**Danio rerio mipb – Lens fiber major intrinsic protein**

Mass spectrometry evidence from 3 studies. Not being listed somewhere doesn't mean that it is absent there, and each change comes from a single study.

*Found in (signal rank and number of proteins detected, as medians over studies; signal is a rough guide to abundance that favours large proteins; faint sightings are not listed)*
eye; rank 860 of 1700 (2 studies, 330 to 1400)

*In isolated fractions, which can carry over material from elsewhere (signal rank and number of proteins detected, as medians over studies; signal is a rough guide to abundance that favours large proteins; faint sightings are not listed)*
lens, nucleus; rank 17 of 1500 (1 study)
lens, cortex; rank 36 of 1600 (1 study)

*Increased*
bbs1 knockout vs wild type — whole eyes of adult zebrafish — 5.2× (n=4)

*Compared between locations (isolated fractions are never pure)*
lens nucleus vs lens cortex — lens of adult wild-type AB zebrafish — 5.2× higher (n=3)